**TB927.1.4310 Flagellum attachment zone protein 2, Trypanosoma brucei**

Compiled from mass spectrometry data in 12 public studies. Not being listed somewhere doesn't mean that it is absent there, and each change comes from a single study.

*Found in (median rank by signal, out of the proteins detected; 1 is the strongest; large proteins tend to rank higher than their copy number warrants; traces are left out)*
bloodstream-form parasites (Trypanosoma brucei brucei with Mus musculus); no. 140 of 5300 (1 study)
bloodstream form; no. 230 of 3900 (1 study)
cultured cells; no. 350 of 3500 (7 studies, 110 to 740)

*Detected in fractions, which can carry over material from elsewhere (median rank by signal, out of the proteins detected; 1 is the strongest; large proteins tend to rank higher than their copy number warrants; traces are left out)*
cultured cells, mitochondria-enriched fraction; no. 150 of 3000 (2 studies, 130 to 170)

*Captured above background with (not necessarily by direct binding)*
anti-myc pull-downs from procyclic Trypanosoma brucei cells | KMP11-Myc pull-down vs uninduced control pull-down | 13x (n=3)